== SOL4 6-phosphogluconolactonase 4, Saccharomyces cerevisiae ==

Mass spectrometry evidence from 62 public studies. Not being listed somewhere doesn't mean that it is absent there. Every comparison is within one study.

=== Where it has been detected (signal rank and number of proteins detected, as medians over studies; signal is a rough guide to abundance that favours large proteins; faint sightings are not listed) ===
* colonies	#660 of 2500 (1 study)
* meiotic cells	#1100 of 2600 (1 study)
* cultured cells	#1200 of 3200 (51 studies, middle half 800 to 2000)

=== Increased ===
* tunicamycin (4 h) vs untreated, in wild-type Saccharomyces cerevisiae cells grown in SCD medium: quantified only in WT tunicamycin 4 h (n=4)
* tunicamycin (4 h) vs untreated, in rpn4 deletion cells, in wild-type Saccharomyces cerevisiae cells grown in SCD medium: 9.8-fold (n=4)
* 42 °C for 30 min vs 25 °C, in Saccharomyces cerevisiae cultures (total lysate): 3.5-fold (n=3)
* 37 °C for 30 min vs 25 °C, in soluble fraction of Saccharomyces cerevisiae cultures: 11-fold (n=6)
* 42 °C for 30 min vs 25 °C, in soluble fraction of Saccharomyces cerevisiae cultures: 6.9-fold (n=6)
* 37 °C for 30 min then recovery at 25 °C vs 25 °C, in soluble fraction of Saccharomyces cerevisiae cultures: 35-fold (n=3)
* 42 °C for 30 min then recovery at 25 °C vs 25 °C, in soluble fraction of Saccharomyces cerevisiae cultures: 22-fold (n=3)
* nitrogen limitation (C/N 50) vs carbon limitation, in Saccharomyces cerevisiae chemostat cultures at dilution rate 0.2 per hour: 2-fold (n=2)
* NatA knockout vs wild type, both grown on glycerol, in BY4741 yeast cells: 1.8-fold (n=3)
* ups1Δ vs wild type, in Saccharomyces cerevisiae cells grown in synthetic complete glucose medium: 2.2-fold (n=4)
* 42 °C for 60 min vs 25 °C, wild type, in Saccharomyces cerevisiae cells: 19-fold (n=3)
* 37 °C for 60 min vs 25 °C, wild type, in Saccharomyces cerevisiae cells: 22-fold (n=2)
* 42 °C for 30 min vs 25 °C, control strain, in Saccharomyces cerevisiae anchor-away strain cells: 8.3-fold (n=3)
* GC7 vs no GC7, both in spe1 deletion under 6 h nitrogen starvation, in Saccharomyces cerevisiae BY4741 yeast cells: 1.7-fold (n=4)
* UPF3 deletion vs wild type, in Saccharomyces cerevisiae cells: 1.6-fold (n=4)
* heat stress (39 C) vs unstressed, supernatant fraction, in high-speed sedimentation fractions of cross-linked lysate of Saccharomyces cerevisiae cells expressing Myc-tagged Tpk3: 7.9-fold (n=3)
* 2 h glycerol at 37°C vs glucose, wild type, in Saccharomyces cerevisiae BY4741 cells: 5.7-fold (n=4)
* desiccated and rehydrated soluble fraction vs total lysate, in clarified lysate of Saccharomyces cerevisiae BY4742 cells from log-phase culture: 1.8-fold (n=3)
* 2 ug/ml tunicamycin (3 h) vs untreated, in whole-cell homogenate of Saccharomyces cerevisiae (strain SSY122) cells grown in SCD medium: quantified only in tunicamycin (n=3)
* ethanol vs glucose as carbon source, wild type, in Saccharomyces cerevisiae cells: 6.4-fold (n=4)
* prior heat shock vs no heat shock, 1 h glucose starvation, in haploid Saccharomyces cerevisiae cells grown in SCD medium: 5.9-fold (n=4)
* prior heat shock vs no heat shock, 20 h glucose starvation, in haploid Saccharomyces cerevisiae cells grown in SCD medium: 3.3-fold (n=4)
* prior heat shock vs no heat shock, 1 h glucose starvation with antimycin A, in haploid Saccharomyces cerevisiae cells grown in SCD medium: 5.9-fold (n=4)
* prior heat shock vs no heat shock, 20 h glucose starvation with antimycin A, in haploid Saccharomyces cerevisiae cells grown in SCD medium: 4.9-fold (n=4)
* 37 °C vs 23 °C in wild type, in mitochondria isolated from Saccharomyces cerevisiae YPH499 cells: 3.1-fold (n=4)

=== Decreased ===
* Hsf1 depletion with Msn2/Msn4 deletion vs wild type, at 42 °C for 60 min, in Saccharomyces cerevisiae cells: quantified only in WT soluble 42C (n=3)
* Hsf1 depletion with Msn2/Msn4 deletion vs control strain, at 37 °C for 30 min, in Saccharomyces cerevisiae anchor-away strain cells: quantified only in Control 37C (n=3)
* Hsf1 depletion with Msn2/Msn4 deletion vs control strain, at 42 °C for 30 min, in Saccharomyces cerevisiae anchor-away strain cells: quantified only in Control 42C (n=3)
* 2 h recovery vs YPE growth, wild type, in Saccharomyces cerevisiae cells: 1.5-fold (n=3)
* rrp6 deletion vs wild type, both naive, in Saccharomyces cerevisiae BY4741 rrp6 deletion cells vs Saccharomyces cerevisiae BY4741 wild-type cells: 4.7-fold (n=4)
* Cdc48 C115S mutant vs wild type, at 24 h of growth, in Saccharomyces cerevisiae whole-cell lysates from liquid culture: 3.9-fold (n=4)
* pho81 deletion vs wild type, both under phosphate starvation, in Saccharomyces cerevisiae W303-derived yeast cells: 2.5-fold (n=3)
* atg13 pho81 double deletion vs wild type, both under phosphate starvation, in Saccharomyces cerevisiae W303-derived yeast cells: 2.4-fold (n=3)
* atg13 deletion vs wild type, both under nitrogen starvation, in Saccharomyces cerevisiae W303-derived yeast cells: 2.4-fold (n=3)
* atg13 pho81 double deletion vs wild type, both under nitrogen starvation, in Saccharomyces cerevisiae W303-derived yeast cells: 2.5-fold (n=3)
* oleate vs glucose as carbon source, in whole cells of Saccharomyces cerevisiae strain BY4741: 1.7-fold (n=4)

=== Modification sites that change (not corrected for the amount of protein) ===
* S181 phosphorylation (P53315): rapamycin for 1 h vs untreated, in npr1 deletion cells, in Saccharomyces cerevisiae cells grown in synthetic dextrose complete medium: 2-fold higher (n=3)